Title: Plasmodium falciparum Mitochondrial import inner membrane translocase subunit TIM23, putative (PF3D7_1356200)

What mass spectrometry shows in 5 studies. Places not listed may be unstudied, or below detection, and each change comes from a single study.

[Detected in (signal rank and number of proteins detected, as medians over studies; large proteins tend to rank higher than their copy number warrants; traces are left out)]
cultured cells (Plasmodium falciparum with Homo sapiens)	#690 of 2500 (1 study)
gametocytes	#960 of 4300 (1 study)
cultured cells	#1400 of 3800 (2 studies, 1300 to 1500)
asexual blood stage (Plasmodium falciparum with Homo sapiens)	#2600 of 5900 (1 study)

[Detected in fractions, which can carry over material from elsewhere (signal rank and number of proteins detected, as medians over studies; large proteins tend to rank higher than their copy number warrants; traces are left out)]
gametocytes, 35-45% sucrose fraction	#480 of 1700 (1 study)